## Arabidopsis thaliana F15G16.210 – Eukaryotic aspartyl protease family protein

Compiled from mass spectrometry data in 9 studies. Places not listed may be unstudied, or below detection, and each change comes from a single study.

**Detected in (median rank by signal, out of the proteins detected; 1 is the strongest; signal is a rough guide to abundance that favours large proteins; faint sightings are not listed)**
whole plant — rank 2800 of 10000 (1 study)
seed — rank 3600 of 7800 (1 study)

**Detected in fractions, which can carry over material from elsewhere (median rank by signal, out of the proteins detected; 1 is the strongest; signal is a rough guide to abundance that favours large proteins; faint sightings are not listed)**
inflorescence, nuclei-enriched extract — rank 240 of 3200 (1 study)
leaf nuclei, nuclear extract — rank 260 of 1600 (1 study)
leaf apoplast, apoplastic fluid (Arabidopsis thaliana with Albugo candida) — rank 340 of 2000 (1 study)
leaf apoplast, apoplastic fluid — rank 400 of 1800 (1 study)
leaf apoplast, apoplastic fluid (Arabidopsis thaliana with Albugo laibachii) — rank 510 of 2000 (1 study)

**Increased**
imbibed (48 h) vs after-ripened seeds, monosomal fraction [seeds of Arabidopsis thaliana accession Col-0]: 5.4x (n=3)
imbibed (48 h) vs freshly harvested seeds, polysomal fraction [seeds of Arabidopsis thaliana accession Col-0]: 12x (n=3)

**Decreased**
iron deficiency vs control [rosette leaves of hydroponically grown Arabidopsis thaliana Col-0 plants]: 1.8x (n=4)
simultaneous copper and iron deficiency vs control [rosette leaves of hydroponically grown Arabidopsis thaliana Col-0 plants]: 2.3x (n=4)
var1-1 mutant vs wild type, under cold stress at 12 °C [whole Arabidopsis thaliana plants]: 1.8x (n=3)

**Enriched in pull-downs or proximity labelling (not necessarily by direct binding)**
YFP-RH3 pull-down vs untransformed control, Pst DC3000 hrcC- inoculated [anti-GFP pull-downs from leaves of adult Arabidopsis thaliana plants inoculated with Pseudomonas syringae pv. tomato DC3000 hrcC-]: 3.5x (n=3)
YFP-RH3 pull-down vs untransformed control, Pst DC3000 (HopZ1a) inoculated [anti-GFP pull-downs from leaves of adult Arabidopsis thaliana plants inoculated with Pseudomonas syringae pv. tomato DC3000 (HopZ1a)]: 3.1x (n=3)